LOC123132276 – Diaminopimelate decarboxylase, Triticum aestivum

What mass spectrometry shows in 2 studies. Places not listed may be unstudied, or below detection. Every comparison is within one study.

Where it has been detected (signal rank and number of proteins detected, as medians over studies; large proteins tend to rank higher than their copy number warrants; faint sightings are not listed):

* root: #880 of 6100 (1 study)
* leaf: #1900 of 4100 (1 study)

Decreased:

* drought (20% PEG-6000, 8 days) vs control — leaves of hydroponically grown wheat seedlings (cultivar Leningradskaya 6) — 1.4× (n=3)